Protein abundance in fission yeast p41-nmt1:slp1 cells growing in minimal medium without thiamine (rows 1–340 of 2383)

Fission yeast cells carrying the Cdc20 homolog slp1 under the thiamine-repressible p41-nmt1 promoter were grown to mid-exponential phase in Edinburgh minimal medium without thiamine, so slp1 was still expressed. Slp1 activates the anaphase-promoting complex/cyclosome (APC/C), which drives cells out of metaphase. Whole-cell protein extracts were analysed by label-free mass spectrometry.

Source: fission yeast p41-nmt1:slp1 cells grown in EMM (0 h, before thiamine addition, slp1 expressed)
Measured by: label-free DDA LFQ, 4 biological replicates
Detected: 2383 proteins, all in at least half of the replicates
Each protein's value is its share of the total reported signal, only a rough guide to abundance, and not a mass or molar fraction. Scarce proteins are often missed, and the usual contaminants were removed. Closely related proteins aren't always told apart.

Enolase 1-1 (eno101): 5%; Glyceraldehyde-3-phosphate dehydrogenase 1 (tdh1): 4.5%; Phosphoglycerate kinase (pgk1): 3.1%; Elongation factor 1-alpha-A (tef101): 2.7%; Thiamine thiazole synthase (thi2): 2.6%; Probable pyruvate decarboxylase Pdc101 (pdc101): 2%; Probable 5-methyltetrahydropteroyltriglutamate--homocysteine methyltransferase (met26): 2%; Phosphoglycerate mutase (gpm1): 2%; Fructose-bisphosphate aldolase (fba1): 2%; Pyruvate kinase (pyk1): 1.8%; Heat shock protein 90 homolog (swo1): 1.7%; Probable heat shock protein ssa2 (ssa2): 1.4%; Alcohol dehydrogenase (adh1): 1.4%; 4-amino-5-hydroxymethyl-2-methylpyrimidine phosphate synthase (nmt1): 1.2%; Elongation factor 2 (eft201): 1.1%; Small ribosomal subunit protein uS19B (rps1502): 1%; Plasma membrane ATPase 1 (pma1): 0.92%; Elongation factor 3 (tef3): 0.85%; Ribosome-associated molecular chaperone sks2 (sks2): 0.85%; Adenosylhomocysteinase (pi047): 0.77%; Small ribosomal subunit protein RACK1 (cpc2): 0.75%.
Probable serine hydroxymethyltransferase, cytosolic (SPAC24C9.12c): 0.71%; 6-phosphogluconate dehydrogenase, decarboxylating (SPBC660.16): 0.68%; Probable ketol-acid reductoisomerase, mitochondrial (ilv5): 0.64%; Large ribosomal subunit protein uL4B (rpl401): 0.63%; S-adenosylmethionine synthase (sam1): 0.55%; Large ribosomal subunit protein uL3A (rpl301): 0.5%; Small ribosomal subunit protein eS7 (rps7): 0.48%; ATP-dependent 6-phosphofructokinase (pfk1): 0.48%; Actin (act1): 0.47%; ATP-dependent RNA helicase eIF4A (tif1): 0.45%; Glucose-6-phosphate isomerase (pgi1): 0.44%; Small ribosomal subunit protein uS3 (rps3): 0.43%; Hexokinase-2 (hxk2): 0.43%; Fatty acid synthase subunit beta (fas1): 0.43%; Heat shock protein homolog pss1 (pss1): 0.42%; Large ribosomal subunit protein eL8 (rpl8): 0.42%; Large ribosomal subunit protein uL30C (rpl701): 0.4%; Sulfate adenylyltransferase (sua1): 0.39%; Small ribosomal subunit protein uS4A (rps901): 0.36%; Large ribosomal subunit protein eL27A (rpl2701): 0.36%; Small ribosomal subunit protein eS1B (rps102): 0.36%.
Heat shock protein 60, mitochondrial (hsp60): 0.35%; Small ribosomal subunit protein uS13B (rps1802/rps1801): 0.35%; Large ribosomal subunit protein uL18A (rpl501/rpl502): 0.35%; Fatty acid synthase subunit alpha (fas2): 0.34%; Small ribosomal subunit protein uS2B (rps002): 0.32%; Checkpoint signal transducer rad24 (rad24): 0.31%; ATP synthase subunit beta, mitochondrial (atp2): 0.29%; Elongation factor 1-beta (tef5): 0.29%; Iron-sulfur cluster biogenesis chaperone, mitochondrial (ssc1): 0.29%; Acetyl-CoA carboxylase (cut6): 0.29%; Small ribosomal subunit protein uS5 (rps2): 0.29%; Small ribosomal subunit protein uS17B (rps1102/rps1101): 0.28%; Polyadenylate-binding protein, cytoplasmic and nuclear (pab1): 0.28%; Peptidyl-prolyl cis-trans isomerase (ppi1): 0.28%; Large ribosomal subunit protein uL22B (rpl1702): 0.27%; Large ribosomal subunit protein uL4A (rpl402): 0.27%; Small ribosomal subunit protein eS8B (rps802/rps801): 0.27%; Peroxiredoxin tpx1 (tpx1): 0.27%; Large ribosomal subunit protein uL10 (rpp0): 0.27%; NADP-specific glutamate dehydrogenase (gdh1): 0.26%; Transaldolase (tal1): 0.26%.
Small ribosomal subunit protein eS4B (rps402): 0.26%; Large ribosomal subunit protein eL20B (rpl2002/rpl2001): 0.26%; Sulfite reductase [NADPH] subunit beta (sir1): 0.26%; Inorganic pyrophosphatase (ppa1): 0.25%; NAD-dependent malic enzyme (mae2): 0.25%; Probable transketolase (SPBC2G5.05): 0.25%; Large ribosomal subunit protein eL15B (rpl1502): 0.24%; Small ribosomal subunit protein eS6A (rps601): 0.24%; Peroxisomal membrane associated protein 20 (pmp20): 0.24%; Large ribosomal subunit protein uL5B (rpl1102/rpl1101): 0.24%; Large ribosomal subunit protein eL28 (rpl44): 0.24%; Large ribosomal subunit protein uL6A (rpl901): 0.23%; Small ribosomal subunit protein uS7B (rps502): 0.23%; Probable pyridoxal 5'-phosphate synthase subunit PDX1 (snz1): 0.22%; Putative D-3-phosphoglycerate dehydrogenase (SPCC364.07): 0.22%; Homocitrate synthase, mitochondrial (lys4): 0.22%; Glycerol-3-phosphate dehydrogenase [NAD(+)] 1 (gpd1): 0.22%; Small ribosomal subunit protein uS9B (rps1602/rps1601): 0.22%; Small ribosomal subunit protein eS17B (rps1702): 0.22%; Large ribosomal subunit protein eL13 (rpl13): 0.21%; Uncharacterized hydrolase C25B8.12c (SPAC25B8.12c): 0.21%.
Large ribosomal subunit protein uL30B (rpl702): 0.21%; Carbamoyl phosphate synthase arginine-specific large chain, mitochondrial (arg4): 0.21%; Large ribosomal subunit protein P1B (rpp102): 0.21%; Bifunctional purine biosynthesis protein ade10 (ade10): 0.2%; Probable delta-1-pyrroline-5-carboxylate dehydrogenase (SPBC24C6.04): 0.2%; Large ribosomal subunit protein eL6 (rpl6): 0.2%; Large ribosomal subunit protein uL16A (rpl1001): 0.2%; Endoplasmic reticulum chaperone BiP (bip1): 0.2%; Ubiquitin-ribosomal protein eS31B fusion protein (ubi5/ubi3): 0.19%; Large ribosomal subunit protein uL15A (rpl2802): 0.19%; Large ribosomal subunit protein eL22 (rpl22): 0.19%; Small ribosomal subunit protein eS28B (rps2802/rps2801): 0.19%; Multifunctional protein ura1 (ura1): 0.19%; Small ribosomal subunit protein uS15 (rps13): 0.18%; Nascent polypeptide-associated complex subunit alpha (egd2): 0.18%; Large ribosomal subunit protein uL2C (rpl803/rpl802/rpl801): 0.18%; Putative aldehyde dehydrogenase-like protein C9E9.09c (SPAC9E9.09c): 0.18%; Thioredoxin-1 (trx1): 0.18%; Large ribosomal subunit protein P1C (rpp103): 0.17%; Probable UTP--glucose-1-phosphate uridylyltransferase (fyu1): 0.17%; Small ribosomal subunit protein eS21 (rps21): 0.17%.
Probable asparagine synthetase [glutamine-hydrolyzing] (asn1): 0.16%; Pyruvate carboxylase (pyr1): 0.16%; Large ribosomal subunit protein eL18B (rpl1802): 0.16%; Adenylosuccinate lyase (ade8): 0.16%; Probable ATP-citrate synthase subunit 1 (SPBC1703.07): 0.16%; L-2-aminoadipate reductase (lys1): 0.16%; Farnesyl pyrophosphate synthase (fps1): 0.16%; ADP-ribosylation factor 1 (arf1): 0.16%; Large ribosomal subunit protein eL19A (rpl1901): 0.15%; Isoleucine--tRNA ligase, cytoplasmic (irs1): 0.15%; Nascent polypeptide-associated complex subunit beta (btf3): 0.15%; Saccharopine dehydrogenase [NAD(+), L-lysine-forming] (lys3): 0.15%; ATP-dependent RNA helicase ded1 (ded1): 0.15%; Ribosome-associated protein oga1 (oga1): 0.15%; Large ribosomal subunit protein eL24A (rpl2401/rpl2402): 0.15%; ADP,ATP carrier protein (anc1): 0.15%; Homocysteine synthase (met17): 0.14%; Large ribosomal subunit protein eL14 (rpl14): 0.14%; Putative leucine--tRNA ligase, cytoplasmic (lrs1): 0.14%; Large ribosomal subunit protein uL1B (rpl101): 0.14%; Probable clathrin heavy chain (chc1): 0.14%.
Large ribosomal subunit protein eL36A (rpl3601/rpl3602): 0.14%; Small ribosomal subunit protein uS11B (rps1402/rps1401): 0.14%; Triosephosphate isomerase (tpi1): 0.14%; Cell division cycle protein 48 (cdc48): 0.14%; Small ribosomal subunit protein eS19A (rps1901): 0.13%; Saccharopine dehydrogenase [NADP(+), L-glutamate-forming] (lys9): 0.13%; Glutamine synthetase (gln1): 0.13%; Large ribosomal subunit protein uL13A (rpl1602): 0.13%; Probable sulfite reductase [NADPH] flavoprotein component (SPCC584.01c): 0.13%; Hydroxymethylglutaryl-CoA synthase (hcs1): 0.13%; Homoserine dehydrogenase (hom6): 0.13%; Threonine synthase (thrc): 0.13%; ATP synthase subunit alpha, mitochondrial (atp1): 0.13%; Aromatic amino acid aminotransferase C56E4.03 (SPAC56E4.03): 0.12%; Inosine-5'-monophosphate dehydrogenase (gua1): 0.12%; GTP-binding nuclear protein spi1 (spi1): 0.12%; Large ribosomal subunit protein uL23A (rpl2501): 0.12%; Valine--tRNA ligase (vas2): 0.12%; Probable ubiquitin carboxyl-terminal hydrolase 12 (ubp12): 0.12%; Putative hydroxymethylpyrimidine/phosphomethylpyrimidine kinase 2 (SPBP8B7.18c): 0.12%; Large ribosomal subunit protein uL24 (rpl26): 0.12%.
Small ribosomal subunit protein uS10 (rps20): 0.12%; Eukaryotic translation initiation factor 5A-1 (tif51a): 0.12%; Small ribosomal subunit protein uS8B (rps2202/rps2201): 0.12%; Uncharacterized oxidoreductase C26F1.07 (SPAC26F1.07): 0.12%; Small ribosomal subunit protein uS12B (rps2302/rps23): 0.11%; Branched-chain-amino-acid aminotransferase, mitochondrial (eca39): 0.11%; Putative proline--tRNA ligase C19C7.06 (prs1): 0.11%; Pentafunctional AROM polypeptide (aro1): 0.11%; Acetolactate synthase, mitochondrial (ilv1): 0.11%; Probable ATP-citrate synthase subunit 2 (SPAC22A12.16): 0.11%; Argininosuccinate synthase (arg12): 0.11%; Threonine--tRNA ligase, cytoplasmic (ths1): 0.11%; Large ribosomal subunit protein uL11B (rpl1202/rpl1201): 0.11%; Probable thiamine biosynthetic bifunctional enzyme (thi4): 0.11%; Uncharacterized ABC transporter ATP-binding protein C16H5.08c (SPBC16H5.08c): 0.11%; Adenylosuccinate synthetase (ade2): 0.11%; 3-isopropylmalate dehydrogenase (leu1): 0.11%; Uncharacterized protein C530.07c (SPBC530.07c): 0.11%; Carbonic anhydrase (SPBP8B7.05c): 0.11%; Adenylate kinase (adk1): 0.11%; Probable arginine--tRNA ligase, cytoplasmic (mrs1): 0.11%.
Heat shock protein sti1 homolog (sti1): 0.11%; Protein vip1 (vip1): 0.11%; Glutamate synthase [NADH] (glt1): 0.1%; C-1-tetrahydrofolate synthase, cytoplasmic (SPBC839.16): 0.1%; GMP synthase [glutamine-hydrolyzing] (gua2): 0.1%; Large ribosomal subunit protein eL31 (rpl31): 0.1%; Glucose-6-phosphate 1-dehydrogenase (zwf1): 0.1%; Acetyl-CoA acetyltransferase (erg10): 0.1%; Spermidine synthase (SPBC12C2.07c): 0.1%; Large ribosomal subunit protein uL29 (rpl35): 0.099%; Uncharacterized protein C21B10.08c (SPBC21B10.08c): 0.099%; Hexokinase-1 (hxk1): 0.099%; Dihydroxy-acid dehydratase, mitochondrial (SPAC17G8.06c): 0.099%; Phospho-2-dehydro-3-deoxyheptonate aldolase, tyrosine-inhibited (aro4): 0.098%; Putative glutathione S-transferase C460.02c (SPBC460.02c): 0.098%; Probable glutamate--tRNA ligase, cytoplasmic (gus1): 0.096%; Mitochondrial protein import protein mas5 (mas5): 0.096%; Lysine--tRNA ligase, cytoplasmic (krs1): 0.094%; Phosphomannomutase (pmm1): 0.094%; 3-isopropylmalate dehydratase (leu2): 0.093%; Eukaryotic translation initiation factor 3 subunit B (SPAC25G10.08): 0.092%.
Lysophospholipase 1 (plb1): 0.091%; Probable acyl-CoA desaturase (SPCC1281.06c): 0.091%; Homoisocitrate dehydrogenase (lys12): 0.091%; Small ribosomal subunit protein eS10A (rps1001): 0.09%; Large ribosomal subunit protein eL32B (rpl3201): 0.088%; Probable methionine--tRNA ligase, cytoplasmic (rar1): 0.087%; Ornithine aminotransferase car2 (car2): 0.086%; Sulfide:quinone oxidoreductase, mitochondrial (hmt2): 0.086%; Translationally-controlled tumor protein homolog (p23fy): 0.086%; Histone H2B-alpha (htb1): 0.086%; Putative protein disulfide-isomerase C1F5.02 (SPAC1F5.02): 0.085%; Bifunctional purine biosynthetic protein ADE1 (ade1): 0.085%; Aminopeptidase 1 (ape1): 0.084%; Probable sphingolipid long chain base-responsive protein pil1 (pil1): 0.083%; Probable asparagine--tRNA ligase, cytoplasmic (nrs1): 0.082%; Obg-like ATPase 1 (SPAC27E2.03c): 0.082%; Cofilin (cof1): 0.082%; Sterol 24-C-methyltransferase erg6 (erg6): 0.081%; Ribonucleoside-diphosphate reductase large chain (cdc22): 0.081%; Putative glutathione S-transferase C1183.02 (SPCC1183.02): 0.081%; Alanine--tRNA ligase (ala1): 0.081%.
Vigilin 1 (vgl1): 0.081%; Small ribosomal subunit protein eS24A (rps2401): 0.081%; Large ribosomal subunit protein uL14B (rpl2302/rpl2301): 0.081%; Tryptophan synthase (trp2): 0.081%; Putative glycine--tRNA ligase (grs1): 0.08%; 10 kDa heat shock protein, mitochondrial (hsp10): 0.08%; Eukaryotic translation initiation factor 3 subunit A (tif32): 0.08%; Probable acetyl-coenzyme A synthetase (SPCC191.02c): 0.08%; Large ribosomal subunit protein eL30A (rpl3001): 0.079%; Small ribosomal subunit protein uS14 (rps29): 0.079%; V-type proton ATPase subunit B (vma2): 0.078%; Zuotin (zuo1): 0.077%; Probable isocitrate dehydrogenase [NADP], mitochondrial (idp1): 0.077%; Protein mmf1, mitochondrial (mmf1): 0.077%; Tubulin beta chain (nda3): 0.076%; Tyrosine--tRNA ligase, cytoplasmic (tys1): 0.076%; Probable mitochondrial phosphate carrier protein (SPBC1703.13c): 0.076%; Small ribosomal subunit protein eS26B (rps2602): 0.076%; Phosphoribosylformylglycinamidine synthase (ade3): 0.075%; Eukaryotic translation initiation factor 2 subunit alpha (tif211): 0.075%; Probable importin subunit beta-4 (kap123): 0.075%.
P25 protein (obr1): 0.074%; Non-selective voltage-gated ion channel (por1): 0.074%; Calnexin homolog (cal1): 0.073%; T-complex protein 1 subunit alpha (cct1): 0.072%; Aconitate hydratase, mitochondrial (SPAC24C9.06c): 0.072%; Uncharacterized helicase C694.02 (SPAC694.02): 0.072%; Probable phosphatase SPAC5H10.03 (SPAC5H10.03): 0.072%; Serine--tRNA ligase, cytoplasmic (SPAC29A4.15): 0.072%; Dihydrolipoyl dehydrogenase, mitochondrial (dld1): 0.071%; Fimbrin (fim1): 0.071%; Heat shock protein 70 homolog C57A7.12 (SPAC57A7.12): 0.071%; Glutaredoxin-1 (grx1): 0.07%; Probable acetylornithine aminotransferase, mitochondrial (arg1): 0.07%; Thiamine-repressible acid phosphatase pho4 (pho4): 0.07%; Small ribosomal subunit protein eS12A (rps1201): 0.07%; Probable NADH-ubiquinone oxidoreductase C3A11.07, mitochondrial (SPAC3A11.07): 0.07%; Eukaryotic translation initiation factor 3 subunit C (nip1): 0.07%; Large ribosomal subunit protein eL21B (rpl2102): 0.068%; Nucleolar protein 58 (nop58): 0.068%; Probable mitochondrial-processing peptidase subunit beta (qcr1): 0.068%; Probable succinate dehydrogenase [ubiquinone] flavoprotein subunit, mitochondrial (sdh1): 0.068%.
Probable argininosuccinate lyase (argx): 0.067%; Peptidyl-prolyl cis-trans isomerase B (cyp4): 0.067%; Lanosterol 14-alpha demethylase erg11 (erg11): 0.067%; Dihydroxyacetone kinase 1 (dak1): 0.066%; Putative nucleosome assembly protein C364.06 (SPCC364.06): 0.066%; Aspartate-semialdehyde dehydrogenase (hom2): 0.066%; Long-chain-fatty-acid--CoA ligase 1 (lcf1): 0.066%; V-type proton ATPase catalytic subunit A (vma1): 0.065%; Nucleolar protein 56 (nop56): 0.065%; Small ribosomal subunit protein eS17A (rps1701): 0.065%; Protein phosphatase PP2A regulatory subunit A (paa1): 0.065%; Aspartate--tRNA ligase, cytoplasmic (dps1): 0.064%; Cytochrome b-c1 complex subunit 2, mitochondrial (qcr2): 0.064%; Small ribosomal subunit protein uS2A (rps001): 0.064%; Small ribosomal subunit protein eS1A (rps101): 0.064%; Probable mannosyl-oligosaccharide glucosidase (SPAC6G10.09): 0.064%; Pyridoxal reductase (plr1): 0.064%; Aspartate aminotransferase, cytoplasmic (aat2): 0.063%; Pre-mRNA-splicing factor prp1 (prp1): 0.062%; eIF-2-alpha kinase activator gcn1 (gcn1): 0.062%; Putative 2-hydroxyacid dehydrogenase UNK4.10 (SPAC2E11.10): 0.062%.
Putative phosphoserine aminotransferase (SPAC1F12.07): 0.061%; Large ribosomal subunit protein P2C (rpp203): 0.061%; Histone H4 (hhf1): 0.061%; 2-isopropylmalate synthase (leu3): 0.06%; Mannose-1-phosphate guanyltransferase (mpg1): 0.06%; Phosphoglucomutase (SPBC32F12.10): 0.06%; Protein arg11, mitochondrial (arg11): 0.06%; Small ribosomal subunit protein eS10B (rps1002): 0.059%; Large ribosomal subunit protein eL34B (rpl3402/rpl3401): 0.059%; Uncharacterized oxidoreductase C30D10.05c (SPBC30D10.05c): 0.059%; Histone H2A-alpha (hta1/hta2): 0.058%; Eukaryotic translation initiation factor 2 subunit gamma (tif213): 0.058%; 4-nitrophenylphosphatase (pho2): 0.058%; Checkpoint signal transducer rad25 (rad25): 0.058%; Ubiquitin-activating enzyme E1 1 (ptr3): 0.057%; Pyruvate dehydrogenase E1 component subunit beta, mitochondrial (pdb1): 0.057%; ATP-dependent RNA helicase uap56 (uap56): 0.057%; Eukaryotic translation initiation factor 3 subunit F (eif3f): 0.056%; GTP-binding protein ypt1 (ypt1): 0.056%; Oxysterol-binding protein homolog C23B6.01c (SPCC23B6.01c): 0.055%; Putative coatomer subunit alpha (SPBPJ4664.04): 0.054%.
Small COPII coat GTPase sar1 (sar1): 0.054%; Pyruvate dehydrogenase E1 component subunit alpha, mitochondrial (pda1): 0.054%; Oxalate--CoA ligase (pcs60): 0.054%; Hypoxanthine-guanine phosphoribosyltransferase (hpt1): 0.054%; ATP phosphoribosyltransferase (his1): 0.054%; Eukaryotic translation initiation factor 3 subunit D (moe1): 0.054%; tRNA-aminoacylation cofactor arc1 (SPAC30C2.04): 0.053%; Dihydrofolate reductase (dfr1): 0.052%; Eukaryotic translation initiation factor 3 subunit I (sum1): 0.052%; Small ribosomal subunit protein eS30B (rps3002/rps3001): 0.052%; Probable coatomer subunit beta' (sec27): 0.051%; Histidine--tRNA ligase, mitochondrial (hts1): 0.051%; Myosin-1 (myo1): 0.051%; Probable citrate synthase, mitochondrial (cit1): 0.051%; 1,3-beta-glucan synthase component bgs4 (bgs4): 0.05%; Protein wos2 (wos2): 0.05%; Heat shock protein 104 (hsp104): 0.05%; C-22 sterol desaturase ERG5 (erg5): 0.049%; Uba3-binding protein but2 (but2): 0.049%; Adenine phosphoribosyltransferase (apt1): 0.049%; Protein transport protein sec31 (sec31): 0.049%.
Large ribosomal subunit protein eL33B (rpl35a): 0.048%; Protein disulfide-isomerase C17H9.14c (SPAC17H9.14c): 0.048%; Probable T-complex protein 1 subunit beta (cct2): 0.048%; Small ribosomal subunit protein eS27 (rps27): 0.048%; Cys-Gly metallodipeptidase dug1 (dug1): 0.048%; rRNA 2'-O-methyltransferase fibrillarin (fib1): 0.048%; Uncharacterized protein C458.02c (SPAC458.02c): 0.047%; Uncharacterized oxidoreductase C26H5.09c (SPAC26H5.09c): 0.047%; Glycerol-3-phosphate dehydrogenase [NAD(+)] 2 (gpd2): 0.047%; Small ribosomal subunit protein eS25B (rps2501/rps2502): 0.047%; Staphylococcal nuclease domain-containing protein 1 (snd1): 0.047%; ATP-dependent RNA helicase dbp2 (dbp2): 0.047%; Eukaryotic translation initiation factor 4 gamma (tif471): 0.046%; Large ribosomal subunit protein uL6B (rpl902): 0.046%; Large ribosomal subunit protein eL39 (rpl39): 0.046%; Homoaconitase, mitochondrial (lys2): 0.046%; Probable glutamine--tRNA ligase (qrs1): 0.046%; Large ribosomal subunit protein P2A (rpp201): 0.046%; Probable T-complex protein 1 subunit theta (cct8): 0.045%; Probable aminomethyltransferase, mitochondrial (gcv1): 0.045%; Ribonucleoside-diphosphate reductase small chain (suc22): 0.045%.
ATPase get3 (get3): 0.045%; Histidinol dehydrogenase (his2): 0.045%; Aspartokinase (hom3): 0.044%; T-complex protein 1 subunit delta (cct4): 0.044%.

Glycolytic and fermentative enzymes such as enolase, GAPDH, phosphoglycerate kinase, pyruvate decarboxylase and alcohol dehydrogenase lead the list, alongside elongation factors, chaperones and ribosomal proteins, as expected for a fast-growing yeast. Thiamine biosynthesis enzymes (thi2 and the endogenous nmt1 gene product) rank high because the medium lacks thiamine, which would otherwise repress them. Values are each protein's share of the total measured signal, not absolute amounts.